**PAPOLA (Poly(A) polymerase), Sus scrofa**

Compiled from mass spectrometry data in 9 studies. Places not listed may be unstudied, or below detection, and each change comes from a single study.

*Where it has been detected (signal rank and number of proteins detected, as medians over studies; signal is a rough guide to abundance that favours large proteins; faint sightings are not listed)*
- ileum — rank 1500 of 3300 (1 study)
- pituitary gland — rank 2300 of 6400 (1 study)
- jejunum — rank 1700 of 3500 (1 study)
- duodenum — rank 2200 of 3500 (1 study)
- peripheral blood mononuclear cells — rank 2000 of 2800 (1 study)
- pancreatic ductal organoids — rank 3500 of 8300 (1 study)
- pancreas — rank 3100 of 6500 (2 studies, 3100 to 3200)
- anterior pituitary cells — rank 3300 of 6400 (1 study)
- granulosa cells — rank 2900 of 4300 (1 study)
- lung — rank 3900 of 6100 (1 study)